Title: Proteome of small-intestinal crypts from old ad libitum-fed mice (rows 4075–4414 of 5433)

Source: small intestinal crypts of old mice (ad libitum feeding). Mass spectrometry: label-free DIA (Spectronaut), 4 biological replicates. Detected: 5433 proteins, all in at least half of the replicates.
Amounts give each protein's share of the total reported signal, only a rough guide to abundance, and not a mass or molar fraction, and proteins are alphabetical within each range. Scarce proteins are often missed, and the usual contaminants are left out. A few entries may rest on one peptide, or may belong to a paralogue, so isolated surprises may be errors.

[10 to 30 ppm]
AP2-associated protein kinase 1 (Aak1)
Lysosomal cobalamin transporter ABCD4 (Abcd4)
Palmitoyl-protein thioesterase ABHD10, mitochondrial (Abhd10)
3-ketoacyl-CoA thiolase B, peroxisomal (Acaa1b)
Peroxisomal acyl-coenzyme A oxidase 2 (Acox2)
Actin-related protein 5 (Actr5)
Disintegrin and metalloproteinase domain-containing protein 17 (Adam17)
Arf-GAP with dual PH domain-containing protein 2 (Adap2)
Mitochondrial inner membrane m-AAA protease component AFG3L1 (Afg3l1)
Arf-GAP domain and FG repeat-containing protein 1 (Agfg1)
Alkylglycerol monooxygenase (Agmo)
A-kinase anchor protein 9 (Akap9)
Mitochondrial 10-formyltetrahydrofolate dehydrogenase (Aldh1l2)
Fructose-bisphosphate aldolase C (Aldoc)
Chitobiosyldiphosphodolichol beta-mannosyltransferase (Alg1)
Alpha-ketoglutarate-dependent dioxygenase alkB homolog 7, mitochondrial (Alkbh7)
Protein amnionless (Amn)
Serine/threonine-protein phosphatase 6 regulatory ankyrin repeat subunit A (Ankrd28)
Apoptotic protease-activating factor 1 (Apaf1)
ADP-ribosylation factor GTPase-activating protein 1 (Arfgap1)
Rho guanine nucleotide exchange factor 10-like protein (Arhgef10l)
ADP-ribosylation factor-like protein 6-interacting protein 1 (Arl6ip1)
Sarcoplasmic/endoplasmic reticulum calcium ATPase regulator ARLN (Arln)
Activating signal cointegrator 1 complex subunit 3 (Ascc3)
Aspartoacylase (Aspa)
V-type proton ATPase 116 kDa subunit a 2 (Atp6v0a2)
ATP synthase mitochondrial F1 complex assembly factor 1 (Atpaf1)
Late secretory pathway protein AVL9 homolog (Avl9)
Beta-1,4-galactosyltransferase 4 (B4galt4)
Bromodomain adjacent to zinc finger domain protein 1A (Baz1a)
B-cell CLL/lymphoma 7 protein family member C (Bcl7c)
BEN domain-containing protein 7 (Bend7)
BLOC-1-related complex subunit 5 (Borcs5)
Bromodomain-containing protein 2 (Brd2)
B box and SPRY domain-containing protein (Bspry)
Bystin (Bysl)
C2 domain-containing protein 5 (C2cd5)
Macrophage-capping protein (Capg)
Carnosine N-methyltransferase (Carnmt1)
Probable cysteine--tRNA ligase, mitochondrial (Cars2)
Caspase-2 (Casp2)
Coiled-coil domain-containing protein 137 (Ccdc137)
Coiled-coil domain-containing protein 9 (Ccdc9)
Cyclin-H (Ccnh)
Copper chaperone for superoxide dismutase (Ccs)
Vacuolar fusion protein CCZ1 homolog (Ccz1)
CD9 antigen (Cd9)
Cdc42 effector protein 4 (Cdc42ep4)
CDC42 small effector protein 2 (Cdc42se2)
Cell division cycle-associated protein 2 (Cdca2)
Cyclin-dependent kinase 5 (Cdk5)
Cyclin-dependent kinase 6 (Cdk6)
Threonylcarbamoyladenosine tRNA methylthiotransferase (Cdkal1)
Centrosomal protein of 170 kDa protein B (Cep170b)
Centrin-3 (Cetn3)
Chromatin assembly factor 1 subunit B (Chaf1b)
Coiled-coil-helix-coiled-coil-helix domain-containing protein 7 (Chchd7)
Calcineurin B homologous protein 2 (Chp2)
Chloride intracellular channel protein 4 (Clic4)
Protein cornichon homolog 4 (Cnih4)
Conserved oligomeric Golgi complex subunit 1 (Cog1)
Conserved oligomeric Golgi complex subunit 4 (Cog4)
Conserved oligomeric Golgi complex subunit 7 (Cog7)
Coilin (Coil)
2-methoxy-6-polyprenyl-1,4-benzoquinol methylase, mitochondrial (Coq5)
Copine-1 (Cpne1)
Death domain-containing protein CRADD (Cradd)
Protein crumbs homolog 3 (Crb3)
Cleavage stimulation factor subunit 2 tau variant (Cstf2t)
CTD small phosphatase-like protein 2 (Ctdspl2)
RNA polymerase-associated protein CTR9 homolog (Ctr9)
CWF19-like protein 1 (Cwf19l1)
Cytochrome P450 2D11 (Cyp2d11)
N(G),N(G)-dimethylarginine dimethylaminohydrolase 1 (Ddah1)
Probable ATP-dependent RNA helicase DDX28 (Ddx28)
DENN domain-containing protein 2D (Dennd2d)
ATP-dependent RNA helicase DHX8 (Dhx8)
Type I iodothyronine deiodinase (Dio1)
ATP synthase subunit s, mitochondrial (Dmac2l)
Enhancer of mRNA-decapping protein 3 (Edc3)
ER degradation-enhancing alpha-mannosidase-like protein 3 (Edem3)
Eukaryotic elongation factor 2 kinase (Eef2k)
Endonuclease/exonuclease/phosphatase family domain-containing protein 1 (Eepd1)
Probable RNA-binding protein EIF1AD (Eif1ad)
Eukaryotic translation initiation factor 4E type 2 (Eif4e2)
Engulfment and cell motility protein 3 (Elmo3)
Elongator complex protein 3 (Elp3)
ER membrane protein complex subunit 10 (Emc10)
Beta-enolase (Eno3)
Band 4.1-like protein 1 (Epb41l1)
Band 4.1-like protein 5 (Epb41l5)
Receptor tyrosine-protein kinase erbB-3 (Erbb3)
Exocyst complex component 1 (Exoc1)
Exosome complex component RRP43 (Exosc8)
Protein FAM185A (Fam185a)
Uncharacterized protein FAM241A (Fam241a)
F-box/WD repeat-containing protein 11 (Fbxw11)
Squalene synthase (Fdft1)
FYVE, RhoGEF and PH domain-containing protein 4 (Fgd4)
Four and a half LIM domains protein 2 (Fhl2)
Alpha-ketoglutarate-dependent dioxygenase FTO (Fto)
N-acetylgalactosamine-6-sulfatase (Galns)
Glycerophosphodiester phosphodiesterase 1 (Gde1)
Gem-associated protein 2 (Gemin2)
Golgi to ER traffic protein 4 homolog (Get4)
GTPase IMAP family member GIMD1 (Gimd1)
Alpha-galactosidase A (Gla)
Golgi-associated plant pathogenesis-related protein 1 (Glipr2)
Glutamine synthetase (Glul)
Guanine nucleotide-binding protein-like 1 (Gnl1)
RAB6-interacting golgin (Gorab)
G patch domain-containing protein 8 (Gpatch8)
Growth factor receptor-bound protein 7 (Grb7)
Protein C10 (Grcc10)
Beta-adrenergic receptor kinase 1 (Grk2)
Glutathione S-transferase Mu 5 (Gstm5)
Glutathione S-transferase Mu 6 (Gstm6)
General transcription factor 3C polypeptide 2 (Gtf3c2)
Histone acetyltransferase type B catalytic subunit (Hat1)
Probable E3 ubiquitin-protein ligase HERC4 (Herc4)
HIRA-interacting protein 3 (Hirip3)
Hexokinase-1 (Hk1)
Hepatocyte nuclear factor 1-alpha (Hnf1a)
Protein Hook homolog 2 (Hook2)
HCLS1-binding protein 3 (Hs1bp3)
Inactive hydroxysteroid dehydrogenase-like protein 1 (Hsdl1)
Interferon-induced helicase C domain-containing protein 1 (Ifih1)
Insulin-like growth factor 2 mRNA-binding protein 3 (Igf2bp3)
Integrator complex subunit 13 (IntS13)
Integrator complex subunit 14 (Ints14)
Integrator complex subunit 6 (Ints6)
Inositol 1,4,5-trisphosphate-gated calcium channel ITPR2 (Itpr2)
Protein ITPRID2 (Itprid2)
Histone acetyltransferase KAT7 (Kat7)
DNA/RNA-binding protein KIN17 (Kin)
KRR1 small subunit processome component homolog (Krr1)
Dolichyl-diphosphooligosaccharide--protein glycosyltransferase subunit KCP2 (Krtcap2)
Ribosomal biogenesis protein LAS1L (Las1l)
LIM domain-binding protein 3 (Ldb3)
Lysosomal acid lipase/cholesteryl ester hydrolase (Lipa)
Protein LLP homolog (Llph)
Large subunit GTPase 1 homolog (Lsg1)
Endoplasmic reticulum mannosyl-oligosaccharide 1,2-alpha-mannosidase (Man1b1)
Protein MANBAL (Manbal)
Mitogen-activated protein kinase 8 (Mapk8)
Methionine--tRNA ligase, mitochondrial (Mars2)
Protein max (Max)
Germinal-center associated nuclear protein (Mcm3ap)
Mediator of RNA polymerase II transcription subunit 22 (Med22)
Major facilitator superfamily domain-containing protein 9 (Mfsd9)
MICAL-like protein 2 (Micall2)
Carbohydrate-responsive element-binding protein (Mlxipl)
MMS19 nucleotide excision repair protein homolog (Mms19)
CDK-activating kinase assembly factor MAT1 (Mnat1)
Motile sperm domain-containing protein 1 (Mospd1)
Mpv17-like protein 2 (Mpv17l2)
Double-strand break repair protein MRE11 (Mre11)
rRNA methyltransferase 1, mitochondrial (Mrm1)
Large ribosomal subunit protein mL51 (Mrpl51)
Small ribosomal subunit protein uS3m (Mrps24)
Myotubularin-related protein 12 (Mtmr12)
Microtubule-associated tumor suppressor 1 homolog (Mtus1)
Myeloid-associated differentiation marker (Myadm)
N-acylethanolamine-hydrolyzing acid amidase (Naaa)
Cytoplasmic protein NCK2 (Nck2)
NEDD4 family-interacting protein 2 (Ndfip2)
Nuclear transcription factor Y subunit alpha (Nfya)
NHL repeat-containing protein 3 (Nhlrc3)
NLR family member X1 (Nlrx1)
Nicotinamide/nicotinic acid mononucleotide adenylyltransferase 1 (Nmnat1)
Nitric oxide-associated protein 1 (Noa1)
Nucleolar protein 4-like (Nol4l)
Polynucleotide 5'-hydroxyl-kinase NOL9 (Nol9)
Nitric oxide synthase-interacting protein (Nosip)
Nostrin (Nostrin)
NPC intracellular cholesterol transporter 1 (Npc1)
Mineralocorticoid receptor (Nr3c2)
E3 SUMO-protein ligase NSE2 (Nsmce2)
5'-nucleotidase domain-containing protein 1 (Nt5dc1)
NEDD8 ultimate buster 1 (Nub1)
U8 snoRNA-decapping enzyme (Nudt16)
ADP-ribose pyrophosphatase, mitochondrial (Nudt9)
NTF2-related export protein 1 (Nxt1)
ADP-ribose glycohydrolase OARD1 (Oard1)
Origin recognition complex subunit 5 (Orc5)
Oxysterol-binding protein-related protein 10 (Osbpl10)
Oxysterol-binding protein-related protein 6 (Osbpl6)
Deubiquitinase OTUD6B (Otud6b)
Ig kappa chain V-VI region NQ2-6.1 (P04945)
MLV-related proviral Env polyprotein (P10404)
Palladin (Palld)
Poly [ADP-ribose] polymerase 2 (Parp2)
Alpha-parvin (Parva)
Neuroendocrine convertase 1 (Pcsk1)
PDZ and LIM domain protein 2 (Pdlim2)
Peroxisomal ATPase PEX1 (Pex1)
Peroxisomal membrane protein PEX16 (Pex16)
Phosphoglucomutase-like protein 5 (Pgm5)
Pyroglutamyl-peptidase 1 (Pgpep1)
Histone lysine demethylase PHF8 (Phf8)
Phosphatidylinositol 4-kinase type 2-alpha (Pi4k2a)
E3 SUMO-protein ligase PIAS1 (Pias1/Pias2)
Serine/threonine-protein kinase N2 (Pkn2)
Cytosolic phospholipase A2 (Pla2g4a)
1-phosphatidylinositol 4,5-bisphosphate phosphodiesterase gamma-2 (Plcg2)
Pleckstrin homology domain-containing family A member 2 (Plekha2)
Bifunctional polynucleotide phosphatase/kinase (Pnkp)
RNA-binding protein PNO1 (Pno1)
DNA polymerase alpha subunit B (Pola2)
DNA-directed RNA polymerase I subunit RPA43 (Polr1f)
DNA-directed RNA polymerase II subunit RPB7 (Polr2g)
DNA-directed RNA polymerases I, II, and III subunit RPABC3 (Polr2h)
Phosphopantothenate--cysteine ligase (Ppcs)
Inositol hexakisphosphate and diphosphoinositol-pentakisphosphate kinase 2 (Ppip5k2)
Serine/threonine-protein phosphatase 2A catalytic subunit beta isoform (Ppp2cb)
Serine/threonine-protein phosphatase 6 regulatory subunit 1 (Ppp6r1)
Lysosomal Pro-X carboxypeptidase (Prcp)
DNA primase large subunit (Prim2)
5'-AMP-activated protein kinase catalytic subunit alpha-2 (Prkaa2)
Protein kinase C iota type (Prkci)
Prolyl-tRNA synthetase associated domain-containing protein 1 (Prorsd1)
Presenilin-1 (Psen1)
Pentatricopeptide repeat-containing protein 1, mitochondrial (Ptcd1)
Inactive tyrosine-protein kinase 7 (Ptk7)
Tyrosine-protein phosphatase non-receptor type 12 (Ptpn12)
Tyrosine-protein phosphatase non-receptor type 2 (Ptpn2)
Receptor-type tyrosine-protein phosphatase F (Ptprf)
Pyridine nucleotide-disulfide oxidoreductase domain-containing protein 2 (Pyroxd2)
Uncharacterized protein KIAA1143 homolog (Q8K039)
Transcriptional regulator QRICH1 (Qrich1)
Geranylgeranyl transferase type-2 subunit beta (Rabggtb)
Rac GTPase-activating protein 1 (Racgap1)
Ran-binding protein 9 (Ranbp9)
Ran guanine nucleotide release factor (Rangrf)
Reticulocalbin-1 (Rcn1)
Reticulocalbin-2 (Rcn2)
Transcription factor p65 (Rela)
Reticulophagy regulator 2 (Retreg2)
Ribosomal oxygenase 1 (Riox1)
E3 ubiquitin-protein ligase RNF114 (Rnf114)
E3 ubiquitin-protein ligase RNF115 (Rnf115)
E3 ubiquitin ligase Rnf121 (Rnf121)
E3 ubiquitin-protein ligase RNF186 (Rnf186)
E3 ubiquitin-protein ligase BRE1B (Rnf40)
Rho-associated protein kinase 2 (Rock2)
Pseudouridylate synthase RPUSD2 (Rpusd2)
Ribosomal RNA-processing protein 7 homolog A (Rrp7a)
Ribosomal RNA-processing protein 8 (Rrp8)
Serine/Arginine-related protein 53 (Rsrc1)
RNA 3'-terminal phosphate cyclase (RtcA)
Histone deacetylase complex subunit SAP130 (Sap130)
Sec1 family domain-containing protein 2 (Scfd2)
Splicing regulator SDE2 (Sde2)
Succinate dehydrogenase assembly factor 1, mitochondrial (Sdhaf1)
Sentrin-specific protease 3 (Senp3)
SH2 domain-containing protein 4A (Sh2d4a)
SH3 domain-binding glutamic acid-rich-like protein 2 (Sh3bgrl2)
Protein Shroom3 (Shroom3)
NAD-dependent protein deacetylase sirtuin-2 (Sirt2)
Proton-coupled zinc antiporter SLC30A5 (Slc30a5)
CMP-sialic acid transporter (Slc35a1)
Solute carrier family 35 member B1 (Slc35b1)
Solute carrier family 35 member E1 (Slc35e1)
Organic solute transporter subunit alpha (Slc51a)
Sodium-coupled monocarboxylate transporter 2 (Slc5a12)
Y+L amino acid transporter 1 (Slc7a7)
Mothers against decapentaplegic homolog 2 (Smad2)
Mothers against decapentaplegic homolog 4 (Smad4)
Stromal membrane-associated protein 2 (Smap2)
SWI/SNF-related matrix-associated actin-dependent regulator of chromatin subfamily A containing DEAD/H box 1 (Smarcad1)
Spermine synthase (Sms)
Single-strand selective monofunctional uracil DNA glycosylase (Smug1)
Sorting nexin-7 (Snx7)
Sorbin and SH3 domain-containing protein 1 (Sorbs1)
Spindlin-1 (Spin1)
Squalene monooxygenase (Sqle)
Signal recognition particle 19 kDa protein (Srp19)
Somatostatin (Sst)
STAM-binding protein (Stambp)
STING ER exit protein (Steep1)
Stromal interaction molecule 2 (Stim2)
Stimulator of interferon genes protein (Sting1)
Syntaxin-3 (Stx3)
Inactive C-alpha-formylglycine-generating enzyme 2 (Sumf2)
SUN domain-containing protein 1 (Sun1)
Sushi domain-containing protein 2 (Susd2)
Synaptopodin (Synpo)
Transcription initiation factor TFIID subunit 6 (Taf6)
Transgelin (Tagln)
Transmembrane anterior posterior transformation protein 1 (Tapt1)
Deoxyribonuclease TATDN1 (Tatdn1)
TBC1 domain family member 10B (Tbc1d10b)
TBC1 domain family member 8B (Tbc1d8b)
Tubulin-specific chaperone C (Tbcc)
Ribosome quality control complex subunit TCF25 (Tcf25)
Tudor domain-containing protein 3 (Tdrd3)
Dimethyladenosine transferase 1, mitochondrial (Tfb1m)
Dimethyladenosine transferase 2, mitochondrial (Tfb2m)
Delta(14)-sterol reductase TM7SF2 (Tm7sf2)
Transmembrane channel-like protein 5 (Tmc5)
Transmembrane emp24 domain-containing protein 1 (Tmed1)
Transmembrane protein 222 (Tmem222)
Transmembrane protein 238 (Tmem238)
Transmembrane protein 33 (Tmem33)
TATA element modulatory factor (Tmf1)
Protein O-mannosyl-transferase TMTC3 (Tmtc3)
Protein disulfide-isomerase TMX3 (Tmx3)
Torsin-2A (Tor2a)
TOX high mobility group box family member 4 (Tox4)
Trafficking protein particle complex subunit 9 (Trappc9)
E3 ubiquitin-protein ligase TRIM56 (Trim56)
E3 ubiquitin-protein ligase TRIM65 (Trim65)
tRNA (guanine(10)-N(2))-methyltransferase TRMT11 (Trmt11)
Mitochondrial tRNA-specific 2-thiouridylase 1 (Trmu)
Tumor protein p53-inducible protein 11 (Trp53i11)
Tetratricopeptide repeat protein 1 (Ttc1)
Tetratricopeptide repeat protein 7A (Ttc7a)
Gamma-tubulin complex component 3 (Tubgcp3)
S-adenosyl-L-methionine-dependent tRNA 4-demethylwyosine synthase TYW1 (Tyw1)
Ubiquitin-conjugating enzyme E2 G1 (Ube2g1)
Ubiquilin-2 (Ubqln2)
UDP-glucuronosyltransferase 1A9 (Ugt1a9)
Uracil phosphoribosyltransferase homolog (Uprt)
5-hydroxyisourate hydrolase (Urah)
Uroporphyrinogen-III synthase (Uros)
Ubiquitin carboxyl-terminal hydrolase 3 (Usp3)
Vesicle-associated membrane protein 4 (Vamp4)
Vacuolar protein sorting-associated protein 16 homolog (Vps16)
Vacuolar protein sorting-associated protein 26C (Vps26c)
Vacuolar protein sorting-associated protein 33B (Vps33b)
Syndetin (Vps50)
WW domain-binding protein 2 (Wbp2)
tRNA (guanine-N(7)-)-methyltransferase non-catalytic subunit WDR4 (Wdr4)
NEDD4-like E3 ubiquitin-protein ligase WWP2 (Wwp2)
Transcriptional repressor protein YY1 (Yy1)
Zinc finger C3HC-type protein 1 (Zc3hc1)
Zinc finger protein ZFPM1 (Zfpm1)
Zinc finger protein 512 (Znf512)
Zinc finger protein 593 (Znf593)
Zinc finger Ran-binding domain-containing protein 2 (Zranb2)